# cAMP and cAMP-inhibited cGMP 3',5'-cyclic phosphodiesterase 10A (PDE10A), Homo sapiens

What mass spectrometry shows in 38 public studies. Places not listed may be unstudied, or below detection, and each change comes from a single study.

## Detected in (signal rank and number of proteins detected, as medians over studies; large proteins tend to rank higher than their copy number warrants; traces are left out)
- substantia nigra [#560 of 3200 (4 studies, 160 to 950)]
- hippocampal graft (Homo sapiens with Mus musculus) [#1700 of 7600 (1 study)]
- RCC4 cells [#2100 of 6300 (1 study)]
- iPSC-derived cortical neurons [#1800 of 4600 (1 study)]
- iPSC-derived neurons [#2600 of 8100 (3 studies, 2600 to 4600)]
- sperm [#2500 of 6800 (2 studies, 2300 to 2700)]
- hCMEC/D3 cells [#2000 of 3200 (1 study)]
- iPSC-derived neural cells [#3400 of 8300 (1 study)]
- skeletal muscle [#2800 of 5100 (1 study)]
- induced neurons [#3900 of 8000 (2 studies, 3800 to 4000)]
- HEK293 Flp-In cells [#4100 of 8400 (1 study)]
- iPSC-derived neuronal cells [#3900 of 7600 (1 study)]
- hippocampus [#3300 of 5300 (1 study)]
- cortical organoids [#3500 of 6100 (1 study)]
- iPSC-derived dopaminergic neurons [#4400 of 8800 (1 study)]
- proximal tubular epithelial cells [#3800 of 6400 (1 study)]
- prefrontal cortex [#5100 of 8500 (1 study)]
- valve interstitial cells [#5000 of 7600 (1 study)]
- HT-1080 cells [#6100 of 8900 (1 study)]

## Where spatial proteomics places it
- plasma membrane (UniProt gives cytoplasm and cytosol) [U2OS cells, iNeurons]

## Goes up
- 10-week cortical organoids differentiated from human induced pluripotent stem cells vs human induced pluripotent stem cells (UCLiOO017-A-1 line) | cortical organoids (IDMA medium) vs undifferentiated iPSCs | quantified only in IDMA organoid (n=3)
- 10-week cortical organoids differentiated from human induced pluripotent stem cells vs human induced pluripotent stem cells (UCLiOO017-A-1 line) | cortical organoids (BrainPhys medium) vs undifferentiated iPSCs | quantified only in BrainPhys organoid (n=3)
- human neural stem cells differentiated in culture for 14 days vs human neural stem cells in culture | 14 days of differentiation (PBS) vs undifferentiated | 2.9× (n=3)
- embryoid bodies differentiated from human H9 embryonic stem cells vs human H9 embryonic stem cells | embryoid body differentiation vs undifferentiated stem cells | 2× (n=3)
- human hiPSC-derived Ngn2-induced neurons vs human hiPSCs | Ngn2-induced neurons (18 days) vs hiPSCs | 56× (n=2)
- human iPSC-derived NGN2-induced glial-free excitatory neurons (igNeurons) differentiated from iPSCs | 9 days of differentiation vs undifferentiated iPSCs | quantified only in Day 9 (n=3)
- human iPSC-derived NGN2-induced glial-free excitatory neurons (igNeurons) differentiated from iPSCs | day 40 neurons vs undifferentiated iPSCs | quantified only in Day 40 (n=3)
- human iPSC-derived cells carrying doxycycline-inducible NGN2, cultured feeder-free | day 7 of neuronal induction vs undifferentiated iPSCs | quantified only in Day 7 neurons (n=3)
- human iPSC-derived cells carrying doxycycline-inducible NGN2, cultured feeder-free | day 14 of neuronal induction vs undifferentiated iPSCs | quantified only in Day 14 neurons (n=3)
- human MDA-MB-231 breast cancer cells | palbociclib (7 days) vs DMSO, in serum-containing medium | 1.4× (n=2)

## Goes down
- human HEK293 wild-type cells | hypoxia (1% O2, 1 week) vs normoxia (21% O2) | 1.5× (n=3)
- human KOLF2.1J iPSCs differentiated into neurons in culture | day 7 of neuronal differentiation vs undifferentiated iPSCs | 2.9× (n=5)
- human KOLF2.1J iPSCs differentiated into neurons in culture | day 10 of neuronal differentiation vs undifferentiated iPSCs | 1.9× (n=5)
- human KOLF2.1J iPSCs differentiated into neurons in culture | day 14 of neuronal differentiation vs undifferentiated iPSCs | 3.7× (n=5)
- human KOLF2.1J iPSCs differentiated into neurons in culture | day 21 of neuronal differentiation vs undifferentiated iPSCs | 2.9× (n=5)
- human KOLF2.1J iPSCs differentiated into neurons in culture | day 28 of neuronal differentiation vs undifferentiated iPSCs | 2.5× (n=5)
- tissue-engineered human veins | reconditioning with whole blood vs decellularized | 1.6× (n=15)

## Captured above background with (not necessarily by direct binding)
- anti-FLAG pull-downs from human Flp-In T-REx HEK293 cells inducibly expressing V5-FLAG-tagged GCase or empty vector | wild-type GCase pull-down vs empty vector control | 3.8× (n=2)
- anti-FLAG pull-downs from human Flp-In T-REx HEK293 cells inducibly expressing V5-FLAG-tagged GCase or empty vector | L444P GCase pull-down vs empty vector control | 4.2× (n=2)

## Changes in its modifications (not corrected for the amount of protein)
- S1043 phosphorylation (Q9Y233): human PANC-1 pancreatic carcinoma cells | vvDD-IL2 vaccinia virus infection vs mock | 1.5× higher (n=4)